Title: ECHDC3 (Enoyl-CoA hydratase domain-containing protein 3, mitochondrial) in Homo sapiens

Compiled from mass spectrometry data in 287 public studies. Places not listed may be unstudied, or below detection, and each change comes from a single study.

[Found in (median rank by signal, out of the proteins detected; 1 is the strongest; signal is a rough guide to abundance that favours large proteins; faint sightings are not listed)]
skin tumor — rank 260 of 6500 (1 study)
HepaRG cells — rank 180 of 2200 (3 studies, 140 to 240)
hepatocyte spheroids — rank 290 of 3200 (3 studies, 100 to 390)
kidney cortex — rank 370 of 4600 (2 studies, 220 to 510)
kidney tubulointerstitium — rank 510 of 6800 (1 study)
right ventricle myocardium — rank 330 of 2600 (1 study)
hepatocytes — rank 390 of 3500 (7 studies, 120 to 660)
primary hepatocytes — rank 490 of 4900 (3 studies, 490 to 580)
left ventricle myocardium — rank 370 of 2700 (1 study)
kidney — rank 410 of 2700 (10 studies, middle half 260 to 530)
liver spheroids — rank 640 of 3700 (2 studies, 350 to 940)
liver — rank 760 of 4700 (21 studies, middle half 570 to 970)
right atrium — rank 830 of 5200 (2 studies, 790 to 880)
thoracic aorta — rank 980 of 6800 (1 study)
left ventricle — rank 850 of 5000 (5 studies, 660 to 2300)
retinal pigment epithelium — rank 1100 of 7100 (1 study)
left atrium — rank 1100 of 5300 (1 study)
interventricular septum — rank 1100 of 5400 (1 study)
thyroid — rank 710 of 2200 (1 study)
heart left ventricle — rank 1000 of 4300 (4 studies, 940 to 1400)
SNU-387 cells — rank 1300 of 6300 (2 studies, 230 to 2300)
visceral adipose tissue — rank 830 of 2300 (3 studies, 330 to 1200)
iPSC-derived midbrain progenitor cells — rank 1500 of 6700 (1 study)
myocardium — rank 970 of 2800 (1 study)
right atrial appendage — rank 1200 of 3900 (1 study)
kidney tubules — rank 1400 of 5000 (1 study)
tubulointerstitium — rank 730 of 1300 (1 study)
pancreas — rank 1200 of 3600 (4 studies, 1100 to 1400)
heart — rank 1100 of 2800 (5 studies, 690 to 1900)
soleus muscle — rank 1400 of 4700 (2 studies, 780 to 2100)
alveolar type 2 epithelial cells — rank 1100 of 2600 (1 study)
A431 cells — rank 1700 of 6200 (4 studies, 990 to 2600)
skeletal muscle — rank 1200 of 2700 (11 studies, middle half 820 to 1700)
subcutaneous adipose tissue — rank 1300 of 3100 (4 studies, 420 to 1600)
exocrine pancreas — rank 1800 of 5800 (2 studies, 1600 to 1900)
pancreatic duct-like organoids — rank 1500 of 4200 (1 study)
LNCaP cells — rank 1800 of 6000 (7 studies, 780 to 3900)
ovarian tumor — rank 2100 of 8100 (2 studies, 1700 to 2600)
exocrine pancreas parenchyma — rank 1900 of 5900 (1 study)
articular chondrocytes — rank 2100 of 7200 (1 study)
A431/CCKBR cells — rank 1500 of 3500 (1 study)
HGEK-16 gingival keratinocytes (Homo sapiens with Aggregatibacter aphrophilus) — rank 1500 of 3300 (1 study)
HGEK-16 gingival keratinocytes (Homo sapiens with Aggregatibacter actinomycetemcomitans) — rank 1500 of 3300 (1 study)
placental villi (Homo sapiens with Zika virus) — rank 1500 of 3200 (1 study)
BeWo b30 cells — rank 1700 of 4000 (1 study)
SU.86.86 cells — rank 2400 of 7900 (1 study)
craniopharyngioma — rank 1600 of 3600 (1 study)
proximal tubular epithelial cells — rank 2200 of 6400 (1 study)
prostate cancer organoids — rank 2400 of 7100 (1 study)
placental villi — rank 1600 of 3200 (1 study)
prostate — rank 1900 of 4700 (2 studies, 1500 to 2300)
trophoblast stem cells — rank 2000 of 5200 (2 studies, 2000 to 2100)
iPSC-derived cardiomyocytes — rank 1900 of 4600 (4 studies, 1700 to 3000)
diffuse intrinsic pontine glioma cells — rank 1800 of 3800 (1 study)
iPSC-derived retinal pigment epithelium — rank 2500 of 7600 (1 study)
epidermis — rank 1500 of 2600 (1 study)
enteroids — rank 2400 of 6300 (1 study)
Hep3B2.1-7 cells — rank 2400 of 6600 (1 study)
H460 cells — rank 2400 of 6500 (1 study)
intestinal epithelial cell monolayers — rank 2200 of 5500 (1 study)
HGEK-16 gingival keratinocytes — rank 1600 of 3100 (1 study)
HGEK-16 gingival keratinocytes (Homo sapiens with Aggregatibacter aphrophilus with Aggregatibacter actinomycetemcomitans) — rank 1700 of 3300 (1 study)
pheochromocytoma cells — rank 1800 of 3600 (1 study)
A-498 cells — rank 2600 of 7400 (1 study)
granulosa cells — rank 2000 of 4600 (3 studies, 1700 to 3500)
breast tumor — rank 2100 of 4600 (5 studies, 1400 to 3100)
NCI-H292 cells — rank 1400 of 2000 (1 study)
adrenal gland — rank 2500 of 6300 (3 studies, 2200 to 2900)
left atrial appendage — rank 1500 of 2200 (1 study)
Huh7 cells (Homo sapiens with MERS coronavirus) — rank 2600 of 6900 (1 study)
mammary epithelial and breast cancer cell lines — rank 2000 of 4300 (1 study)
ovary — rank 1900 of 3600 (2 studies, 1400 to 2300)
colorectal cancer organoids — rank 2500 of 6400 (1 study)
MCF10A cells — rank 2700 of 7200 (5 studies, 910 to 5700)
skeletal muscle fibers — rank 1500 of 2200 (3 studies, 740 to 1600)
cardiac organoids — rank 2300 of 5100 (2 studies, 1600 to 3000)
RH36 cells — rank 2100 of 4300 (1 study)
pericytes (Homo sapiens with Severe acute respiratory syndrome coronavirus 2) — rank 2600 of 6500 (1 study)
muscle-tendon tissue — rank 1800 of 3000 (1 study)
pericytes — rank 2600 of 6500 (1 study)
esophagus — rank 2500 of 6000 (1 study)
pericytes (Homo sapiens with Human immunodeficiency virus 1 with Severe acute respiratory syndrome coronavirus 2) — rank 2600 of 6500 (1 study)
pancreatic islets — rank 2200 of 4700 (3 studies, 1200 to 2300)
skin — rank 2400 of 5200 (3 studies, 1500 to 3500)
placenta — rank 1700 of 2500 (1 study)
kidney organoids — rank 2100 of 3800 (2 studies, 1800 to 2400)
lung — rank 2600 of 5800 (5 studies, 1400 to 4700)
Huh7 cells (Homo sapiens with SARS coronavirus) — rank 2800 of 6500 (1 study)
blastocyst — rank 2600 of 5800 (1 study)
GP2d cells — rank 2800 of 6200 (1 study)
breast — rank 2300 of 4200 (2 studies, 1500 to 3100)
liver metastasis — rank 3000 of 7000 (1 study)
thyroid gland — rank 2400 of 4100 (2 studies, 2100 to 2700)
mobilized peripheral blood CD34+ cells — rank 3400 of 8300 (1 study)
Ewing sarcoma xenograft tumors (Homo sapiens with Mus musculus) — rank 2800 of 5600 (1 study)
iPSC-derived cardiac cells — rank 3100 of 6800 (1 study)
lung tumor — rank 3200 of 6600 (3 studies, 2800 to 4300)
Huh7 cells — rank 3400 of 7600 (5 studies, 600 to 6700)
HD-MB03 cells — rank 2600 of 4300 (2 studies, 2100 to 3100)
VCaP cells — rank 3100 of 6300 (2 studies, 2400 to 3900)
Huh7 cells (Homo sapiens with Severe acute respiratory syndrome coronavirus 2) — rank 3400 of 7600 (1 study)
colon organoids — rank 3400 of 7500 (1 study)
451Lu cells — rank 2500 of 4000 (1 study)
LM3 cells — rank 2900 of 5300 (1 study)
bile duct — rank 2800 of 4600 (1 study)
LNCaP AI cells — rank 3300 of 6700 (1 study)
22Rv1 cells — rank 2900 of 5100 (1 study)
stem cell-derived islets — rank 2800 of 4700 (1 study)
transplanted colon organoids — rank 2900 of 4700 (1 study)
keratinocytes — rank 2600 of 3800 (1 study)
valve interstitial cells — rank 3700 of 7600 (1 study)
blood neutrophils — rank 3000 of 5000 (1 study)
prostate cancer cells — rank 3200 of 5500 (2 studies, 720 to 5700)
RCC4 cells — rank 3500 of 6300 (1 study)
embryonic stem cells — rank 3800 of 7100 (2 studies, 3000 to 4500)
melanoma — rank 3800 of 7300 (1 study)
metastatic pancreatic ductal adenocarcinoma tumor — rank 3800 of 7000 (1 study)
TT cells — rank 4100 of 8100 (1 study)
induced pluripotent stem cells — rank 4100 of 7800 (6 studies, 2700 to 5100)
intestinal organoid monolayers (Homo sapiens with microbial community) — rank 3700 of 6300 (1 study)
HaCaT cells — rank 3400 of 5200 (2 studies, 1400 to 5400)
bone marrow plasma cells — rank 3600 of 5900 (1 study)
cultured breast cell line — rank 4000 of 6900 (1 study)
jejunal enteroids — rank 4100 of 6700 (1 study)
iPSC-derived myoblasts — rank 3700 of 5700 (1 study)
patient-derived tumoroids — rank 4100 of 6600 (1 study)
germinal vesicle oocytes — rank 3900 of 6000 (1 study)
trophectoderm-like cells — rank 4700 of 8600 (1 study)
cultured adipocytes — rank 4000 of 6000 (1 study)
renal proximal tubular epithelial cells — rank 4500 of 7500 (1 study)
cerebral organoids — rank 4000 of 6100 (1 study)
synovial membrane — rank 4400 of 7000 (1 study)
MD55A3 cells — rank 4600 of 7700 (1 study)
N/TERT-1 keratinocytes — rank 4400 of 6900 (1 study)
SNU-423 cells — rank 4300 of 6600 (1 study)
D283 Med cells — rank 5200 of 9600 (1 study)
renal proximal tubular epithelial cells (Homo sapiens with BK polyomavirus) — rank 4600 of 7500 (1 study)
pancreatic tumor — rank 4900 of 8200 (2 studies, 4300 to 5400)
K562 cells — rank 4700 of 7700 (4 studies, 2700 to 5000)
CD34+ hematopoietic stem/progenitor cells — rank 4600 of 7000 (1 study)
NCI-H929 cells — rank 5100 of 8500 (1 study)
MDA-MB-231 cells — rank 5400 of 9300 (2 studies, 5100 to 5700)
SH-SY5Y cells — rank 5400 of 9000 (2 studies, 4200 to 6500)
NCI-H660 cells — rank 5600 of 9500 (1 study)
SUM159PT cells — rank 4900 of 7200 (1 study)
293T cells — rank 5100 of 7600 (1 study)
U2OS cells — rank 5200 of 8000 (1 study)
endothelial colony forming cells — rank 5400 of 8300 (1 study)
COR-L24 cells — rank 5400 of 8500 (1 study)
293T cells (Homo sapiens with Severe acute respiratory syndrome coronavirus 2) — rank 5100 of 7600 (1 study)
PANC-1 cells — rank 5300 of 7800 (1 study)
NCI-H1975 cells — rank 5300 of 7900 (1 study)
MDA-MB-468 cells — rank 6300 of 11000 (1 study)
colorectal tumor — rank 6100 of 10000 (1 study)
Mast97 cells — rank 5800 of 8700 (1 study)
mammary xenograft tumor (Homo sapiens with Mus musculus) — rank 5700 of 8100 (1 study)
kidney tubular epithelial cells — rank 6200 of 9200 (1 study)
iPSC-derived macrophages — rank 6300 of 9100 (1 study)

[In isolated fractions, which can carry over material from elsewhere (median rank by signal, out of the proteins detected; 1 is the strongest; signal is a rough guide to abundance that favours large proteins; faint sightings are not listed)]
liver, mitochondria — rank 140 of 480 (1 study)
liver, low-speed pellet — rank 540 of 3600 (1 study)
K562 cells, mitochondria — rank 520 of 3100 (1 study)
kidney tubulointerstitium, extracellular matrix-enriched fraction — rank 380 of 1500 (1 study)
glomerulus, cellular fraction — rank 560 of 2300 (1 study)
SH-SY5Y cells, mitochondria — rank 860 of 3000 (1 study)

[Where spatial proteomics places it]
mitochondrion — NCI-H1975 cells, liver, SGBS adipocytes, U2OS cells
mitochondrial matrix — HCC827 cells

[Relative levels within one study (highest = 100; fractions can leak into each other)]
autonomic ganglia cancer cell lines 100, prostate cancer cell lines 62, breast cancer cell lines 45, bone cancer cell lines 45, down to stomach cancer cell lines 7
HCC1569 cells 100, HCC1187 cells 53, HCC70 cells 45, BT-549 cells 27, down to MCF7 cells 13
MDA-MB-157 cells 100, SUM149PT cells 38, HCC38 cells 30, CAL-51 cells 25, down to HCC1419 cells 18
HCC2157 cells 100, HCC1599 cells 61, MDA-MB-468 cells 53, HCC1937 cells 51, down to BT-549 cells 33
hepatocytes 100, Kupffer cells 11, hepatic stellate cells 1
SH-4 cells 100, SK-MEL-1 cells 88, G-361 cells 54, RPMI-7951 cells 41, down to A375 cells 1
MHH-CALL-2 cells 100, COG-LL-355h cells 88, REH cells 70, HAL-01 cells 57, down to A3 cells 7
SU.86.86 cells 100, TT cells 35, COR-L24 cells 16
adipocytes 100, white adipose tissue 61, stromal vascular fraction 24
SNU-387 cells 100, Hep3B cells 57, SNU-182 cells 28, Huh7 cells 14, down to HuH-1 cells 9
A431 cells 100, NCI-H1975 cells 20, SK-MEL-2 cells 15, K562 cells 11
NCI-H1437 cells culture medium 100, NCI-H23 cells culture medium 22, NCI-H1975 cells culture medium 15

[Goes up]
HIV-1 and SARS-CoV-2 co-infection vs mock — primary human brain astrocytes cultured from healthy cortical tissue — 1.5× (n=3)
EBV infection (14 days) vs uninfected — primary B cells isolated from human peripheral blood and cultured — 1.9× (n=3)
Torin vs DMSO — cultured human cells (FamC set) — 1.6× (n=4)
Torin vs DMSO — cultured human cells (FamB set) — 1.8× (n=4)
Q-VD-OPh vs DMSO vehicle — normal human epidermal keratinocytes cultured from neonatal foreskin — quantified only in Q-VD-OPh (n=3)
STIL vs FOXJ1-negative epithelium — laser-microdissected epithelial cells from human fallopian tube lesions and high-grade serous carcinoma — 3.5× (n=8)
p53 signature vs FOXJ1-negative epithelium — laser-microdissected epithelial cells from human fallopian tube lesions and high-grade serous carcinoma — 2.9× (n=5)
gefitinib-resistant HCC827/GR vs parental HCC827 — human HCC827 lung adenocarcinoma cells — 2.5× (n=3)
DMAG-17 (3 days) vs untreated — proliferative early-passage human IMR90 lung fibroblasts — 1.5× (n=3)
day 60 vs day 5 of maturation, wild type — human iPSC-derived cardiomyocytes — 8.4× (n=3)
day 60 vs day 5 of maturation, cTnC D65A mutant — human iPSC-derived cardiomyocytes — 2.2× (n=3)
hepatocellular carcinoma vs intrahepatic cholangiocarcinoma on normal liver — fresh-frozen tumour tissue from patients with liver or bile duct cancers — 6.4× (n=6)
apalutamide-resistant vs parental — human LNCaP prostate cancer cells grown as 3D organoids in matrix — 1.5× (n=4)
LNCaP prostate cancer cells vs benign RWPE-1 cells, both in MEM — human LNCaP prostate cancer cells vs human RWPE-1 benign prostate epithelial cells — 7.8× (n=3)
RMC-7977 (168 h) vs DMSO — human PANC-1 pancreatic cancer cells — 1.7× (n=3)
STAU1 knockdown vs control — human RD embryonal rhabdomyosarcoma cells — quantified only in STAU1 knockdown (n=3)
day 3 vs day 0 of neuronal induction, 2D culture — human ReNcell neural stem cells differentiated into neurons — 1.5× (n=2)
day 8 vs day 0 of neuronal induction, 2D culture — human ReNcell neural stem cells differentiated into neurons — 2.2× (n=2)
DOT1L inhibitor plus EZH2 inhibitor vs DMSO — human SU-DHL-6 diffuse large B cell lymphoma cells — 2.1× (n=4)
2% DMSO vs N2B27 medium without DMSO — human naive pluripotent stem cells differentiated in 2D culture toward trophectoderm — 2.2×

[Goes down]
adrenocortical tumour vs normal adrenal tissue — adrenal gland tissue from children — 1.9× (n=32)
cortical organoids (IDMA medium) vs undifferentiated iPSCs — 10-week cortical organoids differentiated from human induced pluripotent stem cells vs human induced pluripotent stem cells (UCLiOO017-A-1 line) — quantified only in iPSC (n=3)
neoplastic parenchyma vs histologically healthy acinar parenchyma — microdissected parenchymal regions of pancreas from pancreatic ductal adenocarcinoma patients — 31× (n=9)
day 6 vs day 0 of neuronal differentiation — H9 human embryonic stem cells differentiating into induced neurons by NGN2 induction — 1.5× (n=2)
day 8 vs day 0 of neuronal differentiation — H9 human embryonic stem cells differentiating into induced neurons by NGN2 induction — 1.6× (n=2)
day 10 vs day 0 of neuronal differentiation — H9 human embryonic stem cells differentiating into induced neurons by NGN2 induction — 1.9× (n=2)
day 12 vs day 0 of neuronal differentiation — H9 human embryonic stem cells differentiating into induced neurons by NGN2 induction — 2.2× (n=2)
lesional vs non-lesional skin of psoriasis patients — laser-microdissected inner epidermis (excluding stratum corneum) of human skin biopsies — 1.9× (n=8)
lesional psoriasis skin vs healthy control skin — laser-microdissected inner epidermis (excluding stratum corneum) of human skin biopsies — 1.7× (n=8)
passage 0 vs day 17 of differentiation — human induced pluripotent stem cells differentiated into keratinocytes in culture — 1.6× (n=5)
day 4 of differentiation vs day 0 iPSCs — human Ff-I01 iPSCs differentiated into hepatocyte-like cells in 2D culture — 1.8× (n=2)
day 7 of differentiation vs day 0 iPSCs — human Ff-I01 iPSCs differentiated into hepatocyte-like cells in 2D culture — 2.4× (n=3)
day 9 of differentiation vs day 0 iPSCs — human Ff-I01 iPSCs differentiated into hepatocyte-like cells in 2D culture — 3.6× (n=3)
day 11 of differentiation vs day 0 iPSCs — human Ff-I01 iPSCs differentiated into hepatocyte-like cells in 2D culture — 2.4× (n=3); this study has 2 more such comparisons
chromophobe renal cell carcinoma tumour vs adjacent healthy kidney tissue — adjacent non-tumour kidney tissue from patients with chromophobe renal cell carcinoma — 7.2× (n=10)
diabetic kidney disease vs non-diseased kidney — formalin-fixed paraffin-embedded kidney explant tissue from humans — 2× (n=5)
day 34 vs day 22 of differentiation — kidney organoids differentiated from human induced pluripotent stem cells — 2.7× (n=3)
lymphocyte-rich hepatocellular carcinoma vs adjacent normal tissue — formalin-fixed paraffin-embedded liver tissue from patients with hepatocellular carcinoma — 2× (n=13)
lung tumor vs normal tumor-adjacent tissue — lung tissue of non-small cell lung cancer patients — 1.6× (n=25)
squamous cell carcinoma vs adenocarcinoma — early-stage non-small cell lung cancer tumours — 1.5× (n=32)
day 10 vs day 1 of differentiation, without IGF1 — primary human myotubes differentiated in culture from skeletal muscle myoblasts in serum-free medium — 2.1× (n=4)
day 10 vs day 1 of differentiation, with IGF1 — primary human myotubes differentiated in culture from skeletal muscle myoblasts in serum-free medium — 2.9× (n=4)
PRLX-93936 (500 nM, 10 h) vs DMSO — human PANC-1 pancreatic cancer cells — 2.6× (n=3)
pancreatoblastoma vs normal — formalin-fixed paraffin-embedded pancreas tissue from people — 2.4× (n=9)
PC3 prostate cancer cells vs benign RWPE-1 cells, both in MEM — human PC3 prostate cancer cells vs human RWPE-1 benign prostate epithelial cells — quantified only in RWPE-1 MEM (n=3)
signet ring carcinoma cells vs non-cancerous epithelial cells — laser-microdissected cells from formalin-fixed prostate tissue of a patient with signet ring cell carcinoma — 2.4× (n=3)
PDIA1 knockdown vs scrambled control — human prostate cancer cells — 2.6× (n=5)
48 h after enzymatic dissociation vs undissociated monolayer — human induced pluripotent stem cell-derived retinal pigment epithelium monolayers — 1.7× (n=3)
differentiated vs undifferentiated, wild type — human SH-SY5Y neuroblastoma cells — quantified only in Undiff WT (n=3)
VZV infection (22 h) vs uninfected — human SK-N-BE2 neuroblastoma cells — quantified only in uninfected (n=4)
VZV infection (30 h) vs uninfected — human SK-N-BE2 neuroblastoma cells — quantified only in uninfected (n=4)
severe obesity vs non-obese controls — visceral abdominal adipose tissue of adults — 1.9× (n=16)

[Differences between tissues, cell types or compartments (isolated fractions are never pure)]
primary adipocytes vs stromal vascular fraction — Homo sapiens — 3.3× higher (n=7)
immune-enriched vs tumor-enriched cellular neighborhood — archival FFPE triple-negative breast cancer tissue, laser-microdissected cellular neighborhoods — 2.3× lower (n=4)
membrane/organelle fraction vs cytosol, resting cells — Homo sapiens CD4+ T cells — 2.7× higher (n=3)
FOXJ1-positive vs FOXJ1-negative epithelium — laser-microdissected epithelial cells from human fallopian tube lesions and high-grade serous carcinoma — 1.6× lower (n=25)
hepatic stellate cells vs hepatocytes — Homo sapiens — 280× lower (n=3)
visceral vs subcutaneous adipose tissue — Homo sapiens — 1.7× higher (n=32)
whole adipose tissue vs stromal vascular fraction — Homo sapiens — 2.5× higher (n=7)